**Homo sapiens E3 ubiquitin-protein ligase RNF123 (RNF123) (entries 1 to 179 of 358)**

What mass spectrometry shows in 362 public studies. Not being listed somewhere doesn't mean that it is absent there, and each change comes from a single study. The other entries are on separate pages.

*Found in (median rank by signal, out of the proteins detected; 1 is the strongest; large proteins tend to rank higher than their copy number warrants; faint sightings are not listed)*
  reticulocytes  #230 of 1200 (1 study)
  red blood cells  #220 of 760 (5 studies, 190 to 250)
  KM12SM cells  #780 of 6700 (1 study)
  DU145 cells  #750 of 6000 (1 study)
  cerebral thrombus  #230 of 530 (1 study)
  bone marrow reticulocytes  #420 of 1700 (1 study)
  blood  #320 of 950 (3 studies, 150 to 420)
  KM12C cells  #910 of 6800 (1 study)
  brain organoids (Homo sapiens with Oropouche virus)  #850 of 5200 (1 study)
  intervertebral disc  #440 of 1400 (1 study)
  infected red blood cells (Plasmodium falciparum with Homo sapiens)  #730 of 1900 (1 study)
  thrombus  #700 of 1800 (2 studies, 560 to 850)
  white matter  #1500 of 6900 (1 study)
  HEK293 Flp-In cells  #1700 of 8400 (1 study)
  skeletal muscle  #1000 of 2700 (11 studies, middle half 890 to 1200)
  skull  #1300 of 4200 (2 studies, 900 to 1700)
  skull bone marrow  #1400 of 4300 (1 study)
  SW1463 cells  #1900 of 8600 (1 study)
  cerebrospinal fluid  #790 of 1400 (2 studies, 440 to 1100)
  meninges  #1200 of 3100 (1 study)
  type 2 skeletal muscle fibers  #940 of 1900 (1 study)
  type 1 skeletal muscle fibers  #940 of 1900 (1 study)
  intervertebral disc (Homo sapiens with Mycobacterium tuberculosis)  #820 of 1400 (1 study)
  skeletal muscle fibers  #1000 of 2200 (5 studies, 640 to 1600)
  heart left ventricle  #1900 of 6800 (2 studies, 1400 to 2400)
  drain fluid  #890 of 1500 (1 study)
  head and neck squamous cell carcinoma tumor  #2300 of 9200 (1 study)
  prefrontal cortex  #2200 of 8500 (1 study)
  hCMEC/D3 cells  #1400 of 3200 (1 study)
  pelvis  #1800 of 5400 (1 study)
  left ventricle myocardium  #1300 of 2700 (1 study)
  Hs 578T cells  #1800 of 5500 (1 study)
  1321N1 cells  #2600 of 11000 (1 study)
  bile  #1100 of 2000 (2 studies, 900 to 1300)
  surgical drain fluid  #1000 of 1700 (1 study)
  vertebra bone marrow  #1900 of 5400 (1 study)
  melanoma  #2200 of 7400 (2 studies, 1900 to 2500)
  LS180 cells  #2800 of 11000 (1 study)
  pelvis bone marrow  #2000 of 5500 (1 study)
  mesangial cells  #2300 of 6800 (1 study)
  MCF7 and T47D cells  #2400 of 7400 (1 study)
  vertebra  #2100 of 5700 (1 study)
  testis  #2200 of 5700 (1 study)
  A549-ACE2 cells  #2200 of 5700 (1 study)
  CA1 region of hippocampus  #2100 of 5300 (1 study)
  myocardium  #2300 of 6000 (1 study)
  Merkel cell carcinoma xenograft tumor (Homo sapiens with Mus musculus)  #3100 of 11000 (1 study)
  A549-ACE2 cells (Homo sapiens with Severe acute respiratory syndrome-related coronavirus)  #2300 of 5700 (1 study)
  pleura  #2300 of 5500 (1 study)
  muscle-tendon tissue  #1700 of 3000 (1 study)
  midbrain organoids  #2500 of 6300 (1 study)
  perirhinal cortex  #2200 of 4900 (1 study)
  hippocampus  #2200 of 4700 (2 studies, 2000 to 2400)
  PSN1 cells  #3000 of 8900 (1 study)
  A549-ACE2 cells (Homo sapiens with Severe acute respiratory syndrome coronavirus 2)  #2400 of 5700 (1 study)
  iPSC-derived neuronal cells  #2900 of 7600 (1 study)
  iPSC-derived astrocytes  #2700 of 6900 (2 studies, 1200 to 4300)
  platelets  #1800 of 3100 (1 study)
  SW620 cells  #2800 of 7300 (2 studies, 1300 to 4400)
  HBEC3-KT cells  #2300 of 4600 (1 study)
  organotypic epidermis  #2700 of 6700 (1 study)
  soleus muscle  #2300 of 4700 (2 studies, 1300 to 3300)
  peripheral blood mononuclear cells  #2700 of 6300 (1 study)
  entorhinal cortex  #2300 of 4800 (1 study)
  keratinocytes  #2400 of 4900 (1 study)
  cerebral cortex  #2500 of 5600 (3 studies, 2100 to 3500)
  blood neutrophils  #1900 of 3100 (3 studies, 1700 to 2100)
  left ventricle  #2700 of 5600 (4 studies, 2200 to 4200)
  interventricular septum  #2600 of 5400 (1 study)
  mammary epithelial and breast cancer cell lines  #2400 of 4300 (1 study)
  LNCaP cells  #3200 of 7400 (2 studies, 610 to 5700)
  medulloblastoma tumor  #3400 of 8300 (1 study)
  SD-1 cells  #2800 of 5700 (1 study)
  OVCAR-8 cells  #3000 of 6600 (1 study)
  TEX cells  #3100 of 6800 (1 study)
  HFFF2 cells (Homo sapiens with Human betaherpesvirus 5)  #3100 of 6800 (1 study)
  lung  #3500 of 8800 (3 studies, 2200 to 3700)
  THP-1 cells  #2900 of 6100 (5 studies, 1700 to 3900)
  143B cells  #2500 of 4500 (1 study)
  A375 cells  #3300 of 7400 (6 studies, 78 to 3800)
  SET-2 cells  #2900 of 5900 (1 study)
  MRC-5 cells  #2900 of 5900 (1 study)
  cervical squamous cell carcinoma cells  #3000 of 6300 (1 study)
  exocrine pancreas parenchyma  #2900 of 5900 (1 study)
  kidney tubulointerstitium  #3200 of 6800 (1 study)
  MRC-5 cells (Homo sapiens with Simian adenovirus Y25 with Severe acute respiratory syndrome coronavirus 2)  #3000 of 5900 (1 study)
  synovial membrane  #3200 of 7000 (1 study)
  hTERT RPE-1 cells  #3300 of 7100 (1 study)
  U2OS cells  #3400 of 7500 (6 studies, 2400 to 5200)
  SK-MEL-2 cells  #3500 of 8000 (1 study)
  cultured adipocytes  #3000 of 6000 (1 study)
  ARPE-19 cells  #3200 of 6600 (2 studies, 810 to 5600)
  carotid atherosclerotic plaque  #2600 of 4400 (1 study)
  HFFF2 cells  #3200 of 6700 (1 study)
  liver  #3100 of 6200 (4 studies, 2800 to 3600)
  KBM-7 cells  #3500 of 7500 (1 study)
  HEK293 cells  #3500 of 7700 (16 studies, middle half 2900 to 3900)
  stem cell-derived cerebral organoids  #3000 of 5600 (1 study)
  right atrium  #2900 of 5200 (2 studies, 2700 to 3100)
  sperm  #2900 of 5000 (4 studies, 2100 to 3000)
  umbilical vein endothelial cells  #2900 of 4700 (2 studies, 1400 to 4300)
  THP-1 macrophages (Homo sapiens with Vaccinia virus)  #3600 of 7200 (1 study)
  nasal mucosa  #2700 of 4000 (1 study)
  SK-MEL-28 cells  #4400 of 11000 (1 study)
  NB4 cells  #3300 of 6000 (1 study)
  Kasumi-1 cells  #3000 of 5000 (2 studies, 2000 to 4000)
  D283 Med cells  #4200 of 9600 (1 study)
  LS174T cells  #3300 of 6000 (1 study)
  Jurkat cells  #3700 of 7500 (7 studies, 3100 to 5300)
  THP-1 macrophages  #3600 of 7100 (1 study)
  MM.1S cells  #3600 of 7000 (3 studies, 3600 to 4300)
  left atrium  #3100 of 5300 (1 study)
  T-ALL cells  #3700 of 7500 (1 study)
  K562 cells  #3600 of 7100 (11 studies, middle half 3600 to 4100)
  NALM-6 cells  #3900 of 8100 (1 study)
  intestinal organoid monolayers (Homo sapiens with microbial community)  #3400 of 6300 (1 study)
  A549 cells (Homo sapiens with Influenza A virus)  #4100 of 8800 (2 studies, 2900 to 5300)
  iPSC-derived cortical neurons  #3000 of 4600 (1 study)
  HCT116 cells  #3900 of 7800 (5 studies, 2900 to 5000)
  K029A cells  #3600 of 6600 (1 study)
  U937 cells  #3600 of 6800 (2 studies, 2900 to 4400)
  MIA PaCa-2 cells  #4100 of 8600 (1 study)
  iPSC-derived myoblasts  #3400 of 5700 (1 study)
  esophagus  #3500 of 6000 (1 study)
  placenta barrier model  #3800 of 7000 (1 study)
  SaOS-2 cells  #3800 of 7000 (1 study)
  NB1 cells  #4100 of 8300 (2 studies, 3200 to 5100)
  HFFF-TERT fibroblasts (Homo sapiens with human cytomegalovirus)  #3900 of 7300 (1 study)
  KCNR cells  #4200 of 8700 (1 study)
  breast  #3200 of 5000 (2 studies, 1700 to 4700)
  medulloblastoma  #4000 of 7700 (2 studies, 3300 to 4600)
  NCI-H929 cells  #4200 of 8500 (1 study)
  SH-SY5Y cells  #4200 of 8400 (9 studies, middle half 3700 to 4700)
  temporal cortex  #3200 of 4800 (2 studies, 2700 to 3700)
  colorectal cancer organoids  #3600 of 6200 (1 study)
  NCI-H1975 cells  #4100 of 7900 (1 study)
  MAST109 cells  #4300 of 8700 (1 study)
  iPSC-derived neural cells  #4200 of 8300 (1 study)
  SIG-M5 cells  #3500 of 5800 (1 study)
  Ewing sarcoma cells  #3900 of 7300 (1 study)
  HEK293T cells  #4000 of 7500 (12 studies, middle half 3200 to 4300)
  colon  #3500 of 5600 (2 studies, 2400 to 4600)
  kidney  #3700 of 6400 (1 study)
  SK-MEL-147 cells  #4100 of 8000 (1 study)
  iPSC-derived neurons  #4200 of 8200 (2 studies, 4000 to 4500)
  ML-2 cells  #3500 of 5800 (1 study)
  H460 cells  #3800 of 6500 (1 study)
  Huh7 cells  #3900 of 7200 (3 studies, 3900 to 4300)
  brain  #3500 of 5700 (2 studies, 3300 to 3800)
  NCI-H1568 cells  #4000 of 7200 (1 study)
  SW480 cells  #4000 of 7400 (4 studies, 1000 to 4800)
  thoracic aorta  #3900 of 6800 (1 study)
  HEL92.1.7 cells  #3600 of 5800 (1 study)
  embryoid bodies  #4600 of 9500 (1 study)
  substantia nigra  #3400 of 5200 (1 study)
  kidney tubular epithelial cells  #4500 of 9200 (1 study)
  RS4;11 cells  #3600 of 5800 (1 study)
  MM6 cells  #3600 of 5900 (1 study)
  Caco-2 cells  #3400 of 5200 (1 study)
  U-87 MG cells  #4100 of 7400 (1 study)
  OCI-AML2 cells  #3700 of 6100 (1 study)
  VCaP cells  #4000 of 7100 (1 study)
  COR-L24 cells  #4400 of 8500 (1 study)
  anterior lens capsule  #3600 of 5500 (1 study)
  hepatic stellate cells  #3900 of 6400 (1 study)
  UT-7 cells  #3700 of 5900 (1 study)
  DAOY cells  #4000 of 7000 (1 study)
  LGG275 astrocytoma cells  #3500 of 5300 (1 study)
  metastatic pancreatic ductal adenocarcinoma tumor  #4000 of 7000 (1 study)
  Mast97 cells  #4500 of 8700 (1 study)
  A375R cells  #3600 of 5600 (1 study)
  differentiated neural progenitor cells  #3700 of 5900 (1 study)
  dermal fibroblasts  #4000 of 6700 (2 studies, 2600 to 5400)
  JJN-3 cells  #4500 of 8400 (1 study)
  retinal pigment epithelium  #4100 of 7100 (1 study)
  MDA-MB-468 cells  #5100 of 11000 (1 study)
  BLM cells  #4300 of 7700 (1 study)
  HFFF-TERT fibroblasts (Homo sapiens with Human betaherpesvirus 5)  #4300 of 7800 (1 study)
  patient-derived tumoroids  #4000 of 6600 (1 study)